Title: Bos taurus SURF1-like protein (SURF1)

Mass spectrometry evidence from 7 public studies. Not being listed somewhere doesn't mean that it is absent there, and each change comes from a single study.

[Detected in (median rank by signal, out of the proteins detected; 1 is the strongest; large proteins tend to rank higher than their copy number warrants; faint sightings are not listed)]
• peripheral blood lymphocytes	no. 790 of 1900 (1 study)
• granulosa cells	no. 1200 of 4100 (1 study)
• kidney	no. 1400 of 5200 (1 study)
• sperm	no. 1100 of 2500 (1 study)
• myoblasts	no. 2300 of 4800 (1 study)
• rumen epithelium	no. 1900 of 3000 (1 study)

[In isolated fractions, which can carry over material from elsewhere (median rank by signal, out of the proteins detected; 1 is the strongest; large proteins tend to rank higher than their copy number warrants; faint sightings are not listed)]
• heart, mitochondria	no. 400 of 3500 (1 study)